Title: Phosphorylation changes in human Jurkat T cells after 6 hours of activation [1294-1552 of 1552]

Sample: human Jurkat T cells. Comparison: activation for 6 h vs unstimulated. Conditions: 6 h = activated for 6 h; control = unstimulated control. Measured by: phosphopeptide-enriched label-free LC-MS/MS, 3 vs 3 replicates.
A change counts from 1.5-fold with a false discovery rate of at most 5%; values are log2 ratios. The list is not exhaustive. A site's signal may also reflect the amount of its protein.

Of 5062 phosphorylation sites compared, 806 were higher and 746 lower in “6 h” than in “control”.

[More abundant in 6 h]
gene	residue	protein_id	log2_ratio
SCAF11	S608	Q99590	+0.8
H1-3	T18	P16402	+0.8
USP1	S67	O94782	+0.8
CAMSAP1	S1080	Q5T5Y3	+0.8
ZNF280C	S80	Q8ND82	+0.8
APBB1IP	S526	Q7Z5R6	+0.8
WASHC2A	S352	Q641Q2	+0.8
EIF3A	S1028	Q14152	+0.8
ATRX	S849 and/or S850	P46100	+0.8
MDC1	T301	Q14676	+0.8
MAX	S11	P61244	+0.8
RAD18	S103	Q9NS91	+0.8
REXO4	S419	Q9GZR2	+0.8
UBR5	S1549	O95071	+0.8
COIL	S271	P38432	+0.8
RPS14	S139	P62263	+0.8
GIGYF2	S26	Q6Y7W6	+0.8
BNIP3L	S120	O60238	+0.8
BCL11A	S201	Q9H165	+0.8
RRBP1	S1277	Q9P2E9	+0.8
ESF1	S198	Q9H501	+0.8
SEC61B	S17	P60468	+0.8
AFF3	S881	P51826	+0.7
REPS1	T481	Q96D71	+0.7
RNF4	S94 and/or S95	P78317	+0.7
RTN3	S30	O95197	+0.7
ENO1	S419	P06733	+0.7
USP15	S229	Q9Y4E8	+0.7
TMSB4X	S2	P62328	+0.7
PIAS1	S503	O75925	+0.7
CHAMP1	S432	Q96JM3	+0.7
SRPK2	S494	P78362	+0.7
MSL1	S362	Q68DK7	+0.7
REPS1	S540	Q96D71	+0.7
RRP8	S64	O43159	+0.7
RNF6	S313	Q9Y252	+0.7
TCF20	S1322	Q9UGU0	+0.7
RREB1	S1167	Q92766	+0.7
SEC16A	S1964	O15027	+0.7
PEAK1	S1036	Q9H792	+0.7
TTF1	S478 and/or S481	Q15361	+0.7
GRAP2	T262	O75791	+0.7
ACD	S25	Q96AP0	+0.7
PML	S530	P29590	+0.7
ITGA4	S1023	P13612	+0.7
JADE3	S774	Q92613	+0.7
TPD52	S176	P55327	+0.7
JMJD1C	S641	Q15652	+0.7
FMNL1	S1031	O95466	+0.7
KIF4A	S815	O95239	+0.7
PDLIM2	S197	Q96JY6	+0.7
CCDC88C	S227	Q9P219	+0.7
BUB1	S661	O43683	+0.7
NOL8	S1099	Q76FK4	+0.7
PDLIM5	S360	Q96HC4	+0.7
TRA2B	S83	P62995	+0.7
ZC3H13	S831 and/or S833 and/or S837	Q5T200	+0.7
VIM	S459	P08670	+0.7
ITK	S565	Q08881	+0.7
PRRC2C	S2105	Q9Y520	+0.7
ZNF638	S552	Q14966	+0.7
HNRNPUL2	S161	Q1KMD3	+0.7
HYPK	S30	Q9NX55	+0.7
KANSL2	S147 and/or S149	Q9H9L4	+0.7
FIP1L1	S554	Q6UN15	+0.7
CEP170	S1059	Q5SW79	+0.7
CHAMP1	S405	Q96JM3	+0.7
PHF6	S199	Q8IWS0	+0.7
THOC2	S1393	Q8NI27	+0.7
RPL28	S115	P46779	+0.7
MAP1A	S1818	P78559	+0.7
VRK3	S55	Q8IV63	+0.7
KRI1	S136	Q8N9T8	+0.7
SRRM2	S778	Q9UQ35	+0.7
NUP214	T670	P35658	+0.7
UBAP2L	S454	Q14157	+0.7
MAP1A	S986	P78559	+0.7
MPHOSPH10	S167	O00566	+0.7
MPHOSPH10	S171	O00566	+0.7
CGN	S258	Q9P2M7	+0.7
SUDS3	S237	Q9H7L9	+0.7
BCLAF1	S531	Q9NYF8	+0.7
SMARCA5	T113	O60264	+0.7
TOP2B	S1413	Q02880	+0.7
NUP98	S608	P52948	+0.7
NCL	S67	P19338	+0.7
ZFR	S1054	Q96KR1	+0.7
BCLAF1	S183	Q9NYF8	+0.7
SRRM1	S715	Q8IYB3	+0.7
ESF1	S153	Q9H501	+0.7
HIRIP3	S142	Q9BW71	+0.7
HIRIP3	S143	Q9BW71	+0.7
RMDN3	S46	Q96TC7	+0.7
TP53BP1	S380	Q12888	+0.7
AHCTF1	S528	Q8WYP5	+0.7
CIC	S1405	Q96RK0	+0.7
TMEM185B	S333	Q9H7F4	+0.7
BMP2K	S1029 and/or S1031 and/or S1032	Q9NSY1	+0.7
RNH1	S2	P13489	+0.7
H2BC14	S57	Q99879	+0.7
CCDC86	S58	Q9H6F5	+0.7
RRP8	S62	O43159	+0.7
OSBPL3	S265	Q9H4L5	+0.7
BCL11B	S496	Q9C0K0	+0.7
PTPN1	S378	P18031	+0.7
HMGA1	S36	P17096	+0.7
PTPN2	S293	P17706	+0.7
LCK	Y192	P06239	+0.7
BAHD1	S184	Q8TBE0	+0.7
STAU2	S440	Q9NUL3	+0.7
KCTD12	S185	Q96CX2	+0.7
SNX27	S51	Q96L92	+0.7
ZNF106	S1279	Q9H2Y7	+0.7
TTF1	S487	Q15361	+0.7
MATR3	S208	P43243	+0.7
TOP2B	S1522	Q02880	+0.6
GFI1	S20	Q99684	+0.6
SPEN	S242 and/or S244	Q96T58	+0.6
H1-10	S31	Q92522	+0.6
PARD3	S695	Q8TEW0	+0.6
TJP2	S130	Q9UDY2	+0.6
LMNB1	S391	P20700	+0.6
TOP2B	S1400	Q02880	+0.6
DAXX	S737 and/or S739	Q9UER7	+0.6
PHF8	S880	Q9UPP1	+0.6
KANSL1	S994	Q7Z3B3	+0.6
PUM1	S709	Q14671	+0.6
SNRPA1	T180	P09661	+0.6
MED1	S1479	Q15648	+0.6
PHIP	S911	Q8WWQ0	+0.6
REPS1	S272	Q96D71	+0.6
PRRC2A	S1219	P48634	+0.6
AHCTF1	S1222	Q8WYP5	+0.6
ANKRD17	S2047	O75179	+0.6
FAM53C	S250 and/or S251	Q9NYF3	+0.6
TSC2	S1452	P49815	+0.6
TOP1	S10	P11387	+0.6
GSE1	S826 and/or S828	Q14687	+0.6
PRRC2A	S761	P48634	+0.6
RPS6	S235	P62753	+0.6
SMARCC1	S330	Q92922	+0.6
ARFGEF2	S218	Q9Y6D5	+0.6
ARID1A	S702	O14497	+0.6
TP53BP1	S1362	Q12888	+0.6
HDGFL2	S664	Q7Z4V5	+0.6
DIDO1	S805 and/or S809	Q9BTC0	+0.6
BAZ1A	S1413	Q9NRL2	+0.6
SRRM1	S391	Q8IYB3	+0.6
HNRNPA1	S6	P09651	+0.6
KAT7	S99	O95251	+0.6
NUMA1	S1757	Q14980	+0.6
TOP2A	S1247	P11388	+0.6
SH2B3	S150	Q9UQQ2	+0.6
ELF1	S168	P32519	+0.6
BSG	S362	P35613	+0.6
SGPP1	S112	Q9BX95	+0.6
SRRM1	S725 and/or T727	Q8IYB3	+0.6
TLE3	S245	Q04726	+0.6
RAI1	S1374	Q7Z5J4	+0.6

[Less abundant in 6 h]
gene_name	residue	protein_id	log2_ratio
HNRNPA2B1	S212	P22626	-0.7
AMPD2	S114	Q01433	-0.7
CCDC97	S264	Q96F63	-0.7
CEP72	S404	Q9P209	-0.7
VCPIP1	S747	Q96JH7	-0.7
LUC7L2	S384	Q9Y383	-0.7
BOD1L1	S2501	Q8NFC6	-0.7
GSE1	S909	Q14687	-0.7
PATL1	S179	Q86TB9	-0.7
CUL4A	S10	Q13619	-0.7
SLC4A7	S233	Q9Y6M7	-0.7
AMPD2	S136	Q01433	-0.7
TP53I11	S14	O14683	-0.7
EIF3J	S11	O75822	-0.7
STXBP5	S759	Q5T5C0	-0.7
CENPC	S316	Q03188	-0.7
CTPS1	S574	P17812	-0.7
RBL1	S1041	P28749	-0.7
PABIR1	S76	Q96E09	-0.7
TNKS1BP1	S1024	Q9C0C2	-0.7
ZBTB21	S422	Q9ULJ3	-0.7
NEMF	S747 and/or S748	O60524	-0.7
WRNIP1	S65	Q96S55	-0.7
PDPK2P	S214	Q6A1A2	-0.7
EIF4G3	S1156	O43432	-0.7
FYB1	S225	O15117	-0.7
MAP4K4	S900	O95819	-0.7
SSBP3	S347	Q9BWW4	-0.7
CHD9	S1468 and/or S1472	Q3L8U1	-0.7
CLASP2	S596	O75122	-0.7
MTDH	S426	Q86UE4	-0.7
ZNF362	S410	Q5T0B9	-0.7
KIAA0930	S362	Q6ICG6	-0.7
SCD	S198	O00767	-0.7
ARHGAP45	S578	Q92619	-0.7
VIM	S430	P08670	-0.6
RNF20	S138	Q5VTR2	-0.6
TRAPPC12	S184	Q8WVT3	-0.6
KMT2A	S279	Q03164	-0.6
VPS50	S498	Q96JG6	-0.6
RAB6A	S2	P20340	-0.6
MTMR3	S647	Q13615	-0.6
BIN2	S458	Q9UBW5	-0.6
SON	S152	P18583	-0.6
MYC	S363	P01106	-0.6
SRSF9	S193	Q13242	-0.6
RAP1GAP2	S9	Q684P5	-0.6
AKIRIN2	S21	Q53H80	-0.6
CSNK1D	S382	P48730	-0.6
EIF4B	S442	P23588	-0.6
SAFB	S604	Q15424	-0.6
USP6	S1214	P35125	-0.6
G3BP1	S149	Q13283	-0.6
TBC1D10B	S132	Q4KMP7	-0.6
TP53BP1	S1678	Q12888	-0.6
NUCKS1	S181	Q9H1E3	-0.6
RANGAP1	S24	P46060	-0.6
CCDC86	S47	Q9H6F5	-0.6
MRGBP	S195	Q9NV56	-0.6
TRUB1	S11	Q8WWH5	-0.6
LMO7	S895	Q8WWI1	-0.6
ARK2N	S69	Q96B23	-0.6
CBX5	S92	P45973	-0.6
CLSPN	S83	Q9HAW4	-0.6
SRSF2	S212	Q01130	-0.6
GAPDH	S83	P04406	-0.6
TAGLN2	S163	P37802	-0.6
CHD8	S2008	Q9HCK8	-0.6
AKT1S1	S92	Q96B36	-0.6
DTL	T429	Q9NZJ0	-0.6
NKAP	S149	Q8N5F7	-0.6
RCAN3	S148 and/or S152	Q9UKA8	-0.6
SSH2	S487	Q76I76	-0.6
SRRM2	S1579	Q9UQ35	-0.6
WDR77	T5	Q9BQA1	-0.6
UNG	S23	P13051	-0.6
RSF1	S604	Q96T23	-0.6
WDR20	S491	Q8TBZ3	-0.6
DNM1L	S529	O00429	-0.6
LMO7	S276	Q8WWI1	-0.6
RB1	S882	P06400	-0.6
CARHSP1	S32	Q9Y2V2	-0.6
SH3KBP1	S587	Q96B97	-0.6
SMARCC1	S310	Q92922	-0.6
PAK4	S181	O96013	-0.6
BRAP	S117	Q7Z569	-0.6
GLCCI1	S223	Q86VQ1	-0.6
TCEA1	S100	P23193	-0.6
SRRM1	S379	Q8IYB3	-0.6
MPHOSPH6	T147	Q99547	-0.6
PAPOLG	S552	Q9BWT3	-0.6
PRCC	S267	Q92733	-0.6
NCL	T84	P19338	-0.6
MEF2D	S180	Q14814	-0.6
LARP4B	S556 and/or S562	Q92615	-0.6
ISL2	S157	Q96A47	-0.6
GOLGA4	S41	Q13439	-0.6
LARP1	S521	Q6PKG0	-0.6
U2SURP	S67	O15042	-0.6
ARHGAP17	S575	Q68EM7	-0.6